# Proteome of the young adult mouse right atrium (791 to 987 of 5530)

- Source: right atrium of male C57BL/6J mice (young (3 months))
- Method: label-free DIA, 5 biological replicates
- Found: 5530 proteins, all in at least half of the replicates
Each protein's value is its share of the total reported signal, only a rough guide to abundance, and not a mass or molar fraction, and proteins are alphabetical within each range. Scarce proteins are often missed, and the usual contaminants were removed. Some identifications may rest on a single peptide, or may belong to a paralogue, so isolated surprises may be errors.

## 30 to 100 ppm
- 4-aminobutyrate aminotransferase, mitochondrial (Abat)
- ATP-binding cassette sub-family E member 1 (Abce1)
- Acyl-CoA dehydrogenase family member 11 (Acad11)
- Cytoplasmic aconitate hydratase (Aco1)
- Acyl-coenzyme A thioesterase 9, mitochondrial (Acot9)
- Acylphosphatase-1 (Acyp1)
- Alpha-adducin (Add1)
- Alcohol dehydrogenase 1 (Adh1)
- Adenosine kinase (Adk)
- 1-acyl-sn-glycerol-3-phosphate acyltransferase gamma (Agpat3)
- Activator of 90 kDa heat shock protein ATPase homolog 1 (Ahsa1)
- Aflatoxin B1 aldehyde reductase member 2 (Akr7a2)
- Annexin A7 (Anxa7)
- AP-2 complex subunit alpha-1 (Ap2a1)
- AP-2 complex subunit alpha-2 (Ap2a2)
- AP-2 complex subunit mu (Ap2m1)
- Apolipoprotein E (Apoe)
- Adenine phosphoribosyltransferase (Aprt)
- Actin-related protein 2/3 complex subunit 1B (Arpc1b)
- Actin-related protein 2/3 complex subunit 5 (Arpc5)
- Isoaspartyl peptidase/L-asparaginase (Asrgl1)
- ATPase family AAA domain-containing protein 3A (Atad3a)
- Branched-chain alpha-ketoacid dehydrogenase kinase (Bckdk)
- Serine hydrolase BPHL (Bphl)
- Calcium-binding protein 39 (Cab39)
- Cullin-associated NEDD8-dissociated protein 1 (Cand1)
- Calnexin (Canx)
- Adenylyl cyclase-associated protein 2 (Cap2)
- Calpain-1 catalytic subunit (Capn1)
- Caveolae-associated protein 3 (Cavin3)
- T-complex protein 1 subunit epsilon (Cct5)
- Hsp90 co-chaperone Cdc37 (Cdc37)
- Cadherin-2 (Cdh2)
- Cholinephosphotransferase 1 (Chpt1)
- Cytoskeleton-associated protein 4 (Ckap4)
- Calponin-3 (Cnn3)
- NADPH-dependent 3-demethoxyubiquinone 3-hydroxylase, mitochondrial (Coq7)
- Ubiquinone biosynthesis protein COQ9, mitochondrial (Coq9)
- Coronin-1A (Coro1a)
- Cytochrome c oxidase subunit 7A2-like, mitochondrial (Cox7a2l)
- Ceruloplasmin (Cp)
- Cystatin-C (Cst3)
- ATP-dependent RNA helicase DDX1 (Ddx1)
- Probable ATP-dependent RNA helicase DDX6 (Ddx6)
- D-glutamate cyclase, mitochondrial (Dglucy)
- Dihydroorotate dehydrogenase (quinone), mitochondrial (Dhodh)
- Dehydrogenase/reductase SDR family member 1 (Dhrs1)
- Dehydrogenase/reductase SDR family member 7C (Dhrs7c)
- ATP-dependent RNA helicase A (Dhx9)
- DnaJ homolog subfamily A member 4 (Dnaja4)
- DnaJ homolog subfamily B member 4 (Dnajb4)
- Dynamin-2 (Dnm2)
- Dystrobrevin alpha (Dtna)
- Dual specificity protein phosphatase 3 (Dusp3)
- Ethylmalonyl-CoA decarboxylase (Echdc1)
- Eukaryotic translation initiation factor 2 subunit 3, X-linked (Eif2s3x)
- Eukaryotic translation initiation factor 3 subunit E (Eif3e)
- Eukaryotic initiation factor 4A-I (Eif4a1)
- ELAV-like protein 1 (Elavl1)
- Endoplasmic reticulum resident protein 44 (Erp44)
- Ezrin (Ezr)
- rRNA 2'-O-methyltransferase fibrillarin (Fbl)
- Filamin-binding LIM protein 1 (Fblim1)
- Fibroblast growth factor 1 (Fgf1)
- Flotillin-1 (Flot1)
- Dimethylaniline monooxygenase [N-oxide-forming] 2 (Fmo2)
- Ferritin heavy chain (Fth1)
- RNA-binding protein FUS (Fus)
- RNA-binding protein FXR2 (Fxr2)
- Glycine--tRNA ligase (Gars1)
- 1,4-alpha-glucan-branching enzyme (Gbe1)
- Vitamin D-binding protein (Gc)
- Glutaredoxin-3 (Glrx3)
- GMP reductase 1 (Gmpr)
- Glypican-1 (Gpc1)
- COP9 signalosome complex subunit 1 (Gps1)
- Alanine aminotransferase 1 (Gpt)
- Histone H1.1 (H1-1)
- Histidine--tRNA ligase, cytoplasmic (Hars1)
- Histone deacetylase 2 (Hdac2)
- High mobility group protein B1 (Hmgb1)
- Hydroxymethylglutaryl-CoA lyase, mitochondrial (Hmgcl)
- Hypoxanthine-guanine phosphoribosyltransferase (Hprt1)
- Histidine-rich glycoprotein (Hrg)
- Indolethylamine N-methyltransferase (Inmt)
- Junctophilin-2 (Jph2)
- KH domain-containing, RNA-binding, signal transduction-associated protein 1 (Khdrbs1)
- Kinesin-1 heavy chain (Kif5b)
- Keratin, type I cytoskeletal 19 (Krt19)
- L-2-hydroxyglutarate dehydrogenase, mitochondrial (L2hgdh)
- Laminin subunit alpha-5 (Lama5)
- Laminin subunit beta-1 (Lamb1)
- Probable leucine--tRNA ligase, mitochondrial (Lars2)
- Protein ERGIC-53 (Lman1)
- Lamin-B2 (Lmnb2)
- Leiomodin-2 (Lmod2)
- Leucine-rich repeat-containing protein 47 (Lrrc47)
- Latent-transforming growth factor beta-binding protein 4 (Ltbp4)
- LYR motif-containing protein 4 (Lyrm4)
- Amine oxidase [flavin-containing] A (Maoa)
- Mitogen-activated protein kinase kinase kinase 20 (Map3k20)
- NADP-dependent malic enzyme (Me1)
- Mitofusin-1 (Mfn1)
- Muscular LMNA-interacting protein (Mlip)
- Corrinoid adenosyltransferase MMAB (Mmab)
- Small ribosomal subunit protein mS23 (Mrps23)
- Mitochondrial peptide methionine sulfoxide reductase (Msra)
- Methionine-R-sulfoxide reductase B3, mitochondrial (Msrb3)
- S-methyl-5'-thioadenosine phosphorylase (Mtap)
- Protein LYRIC (Mtdh)
- Metaxin-1 (Mtx1)
- Murinoglobulin-1 (Mug1)
- ATP-dependent (S)-NAD(P)H-hydrate dehydratase (Naxd)
- NADH dehydrogenase [ubiquinone] 1 alpha subcomplex assembly factor 4 (Ndufaf4)
- NADH dehydrogenase [ubiquinone] 1 beta subcomplex subunit 2, mitochondrial (Ndufb2)
- NADH dehydrogenase [ubiquinone] iron-sulfur protein 6, mitochondrial (Ndufs6)
- Nicotinamide/nicotinic acid mononucleotide adenylyltransferase 3 (Nmnat3)
- Cytosolic 5'-nucleotidase 3A (Nt5c3a)
- Polyadenylate-binding protein 1 (Pabpc1)
- Protein kinase C and casein kinase II substrate protein 3 (Pacsin3)
- Platelet-activating factor acetylhydrolase IB subunit beta (Pafah1b1)
- PALM2-AKAP2 fusion protein (Pakap)
- Palladin (Palld)
- Prenylcysteine oxidase 1 (Pcyox1)
- Programmed cell death 6-interacting protein (Pdcd6ip)
- PGC-1 and ERR-induced regulator in muscle protein 1 (Perm1)
- 6-phosphogluconate dehydrogenase, decarboxylating (Pgd)
- Pyruvate kinase PKLR (Pklr)
- Plasminogen (Plg)
- Plastin-3 (Pls3)
- Purine nucleoside phosphorylase (Pnp)
- NADPH--cytochrome P450 reductase (Por)
- Peptidyl-prolyl cis-trans isomerase F, mitochondrial (Ppif)
- Protein phosphatase 1 regulatory subunit 12B (Ppp1r12b)
- Serine/threonine-protein phosphatase 2A 65 kDa regulatory subunit A alpha isoform (Ppp2r1a)
- Serine/threonine-protein phosphatase 2A 55 kDa regulatory subunit B alpha isoform (Ppp2r2a)
- Guanine nucleotide-exchange factor SEC12 (Preb)
- cAMP-dependent protein kinase type I-alpha regulatory subunit (Prkar1a)
- Proteasome subunit beta type-5 (Psmb5)
- Proteasome subunit beta type-6 (Psmb6)
- 26S proteasome regulatory subunit 7 (Psmc2)
- 26S proteasome regulatory subunit 10B (Psmc6)
- 26S proteasome non-ATPase regulatory subunit 1 (Psmd1)
- 26S proteasome non-ATPase regulatory subunit 3 (Psmd3)
- 26S proteasome non-ATPase regulatory subunit 7 (Psmd7)
- Ras-related protein Rab-12 (Rab12)
- Ras-related protein Rab-3A (Rab3a)
- Ras-related protein Rab-5A (Rab5a)
- Geranylgeranyl transferase type-2 subunit alpha (Rabggta)
- Ras-related protein Ral-B (Ralb)
- Mitochondrial Rho GTPase 1 (Rhot1)
- Large ribosomal subunit protein uL3 (Rpl3)
- Large ribosomal subunit protein eL42 (Rpl36a)
- Small ribosomal subunit protein uS17 (Rps11)
- Small ribosomal subunit protein eS12 (Rps12)
- Small ribosomal subunit protein eS17 (Rps17)
- Small ribosomal subunit protein eS21 (Rps21)
- Small ribosomal subunit protein eS24 (Rps24)
- GTP-binding protein RAD (Rrad)
- NAD(P)H oxidoreductase RTN4IP1, mitochondrial (Rtn4ip1)
- Protein transport protein Sec23A (Sec23a)
- Protein transport protein Sec31A (Sec31a)
- Septin-11 (Septin11)
- Splicing factor, proline- and glutamine-rich (Sfpq)
- Mitochondrial coenzyme A transporter SLC25A42 (Slc25a42)
- Long-chain fatty acid transport protein 1 (Slc27a1)
- Choline transporter-like protein 2 (Slc44a2)
- SRA stem-loop-interacting RNA-binding protein, mitochondrial (Slirp)
- E3 ubiquitin-protein ligase SMURF1 (Smurf1)
- Small nuclear ribonucleoprotein-associated protein B (Snrpb/Snrpn)
- Small nuclear ribonucleoprotein Sm D2 (Snrpd2)
- STE20/SPS1-related proline-alanine-rich protein kinase (Stk39)
- Activated RNA polymerase II transcriptional coactivator p15 (Sub1)
- Synaptopodin (Synpo)
- Transport and Golgi organization 2 homolog (Tango2)
- TAR DNA-binding protein 43 (Tardbp)
- Trans-2,3-enoyl-CoA reductase-like (Tecrl)
- Transcription factor A, mitochondrial (Tfam)
- Tubulointerstitial nephritis antigen-like (Tinagl1)
- Transketolase (Tkt)
- Transmembrane protein 182 (Tmem182)
- Transmembrane protein 43 (Tmem43)
- Thioredoxin-related transmembrane protein 1 (Tmx1)
- Mitochondrial import receptor subunit TOM22 homolog (Tomm22)
- Mitochondrial import receptor subunit TOM70 (Tomm70)
- Elongation factor Ts, mitochondrial (Tsfm)
- Tubulin alpha-8 chain (Tuba8)
- Thioredoxin-like protein 1 (Txnl1)
- Thioredoxin reductase 1, cytoplasmic (Txnrd1)
- Ubiquitin-conjugating enzyme E2 D3 (Ube2d3/Ube2d2/Ube2d2b)
- SUMO-conjugating enzyme UBC9 (Ube2i)
- Ubiquitin-conjugating enzyme E2 N (Ube2n)
- Ubiquinol-cytochrome c reductase complex assembly factor 1 (Uqcc1)
- Cytochrome b-c1 complex subunit 6, mitochondrial (Uqcrh)
- Cytochrome b-c1 complex subunit 8 (Uqcrq)
- Vesicle-associated membrane protein-associated protein A (Vapa)
- Xanthine dehydrogenase/oxidase (Xdh)